PE O-18:2_22:3

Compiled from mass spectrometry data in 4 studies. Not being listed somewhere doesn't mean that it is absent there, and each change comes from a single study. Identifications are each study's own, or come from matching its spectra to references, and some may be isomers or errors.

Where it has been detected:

- tongue (Homo sapiens)  1 study
- A549 cells (Homo sapiens)  1 study
- A549 cells (Homo sapiens with Rickettsia parkeri)  1 study
- PANC-1 cells (Homo sapiens)  1 study
- brain (Mus musculus)  1 study

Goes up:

- gemcitabine-resistant vs control [human Panc1 pancreatic ductal adenocarcinoma cells]: 1.7-fold (n=3)